## Rattus norvegicus LOC120097492 (Small ribosomal subunit protein uS4)

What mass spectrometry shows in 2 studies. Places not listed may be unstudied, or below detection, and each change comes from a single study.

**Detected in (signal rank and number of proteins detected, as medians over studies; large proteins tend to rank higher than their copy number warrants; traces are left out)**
skeletal muscle  rank 260 of 3400 (1 study)
lung  rank 360 of 5100 (1 study)

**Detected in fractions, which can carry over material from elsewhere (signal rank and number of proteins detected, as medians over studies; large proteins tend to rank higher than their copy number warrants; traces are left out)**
INS-1E cells, cytoplasm  rank 1200 of 6800 (1 study)

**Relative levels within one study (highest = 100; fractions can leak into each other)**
fractions of INS-1E cells: cytoplasm 100, membranes 18, whole 1

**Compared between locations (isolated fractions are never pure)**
Rattus norvegicus; lung vs kidney: 1.7x lower (n=4)